Effect of 10-minute insulin on IRS2-associated proteins in mouse 3T3-L1 adipocytes

Endogenous IRS2 was immunoprecipitated from serum-starved mouse 3T3-L1 adipocytes, either left unstimulated or treated with 1 nM insulin for 10 minutes. Insulin-triggered tyrosine phosphorylation of IRS2 creates docking sites for PI3K. Akt, activated downstream, feeds back by phosphorylating IRS proteins on serine residues.

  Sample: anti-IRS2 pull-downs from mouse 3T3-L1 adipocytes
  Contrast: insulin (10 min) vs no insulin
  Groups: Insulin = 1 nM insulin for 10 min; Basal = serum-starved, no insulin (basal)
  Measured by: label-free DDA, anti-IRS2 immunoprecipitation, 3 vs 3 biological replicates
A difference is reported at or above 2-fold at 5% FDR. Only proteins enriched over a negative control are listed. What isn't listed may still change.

Of 623 proteins tested, 1 was higher and 3 lower in “Insulin” than in “Basal”.

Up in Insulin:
Gene name	Fold	Replicates agreeing
Pik3ca	38x	3/3

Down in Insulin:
Gene	Fold	Replicates agreeing
Cul7	5.9x	3/3
Usp9x	5x	3/3
Cdc37	3x	3/3

The PI3K catalytic subunit p110α is strongly recruited to IRS2 after insulin. Cullin-7, USP9X and the kinase co-chaperone CDC37 are less associated with IRS2 after stimulation. Cullin-7 is a ubiquitin ligase scaffold that has been linked to IRS1 turnover.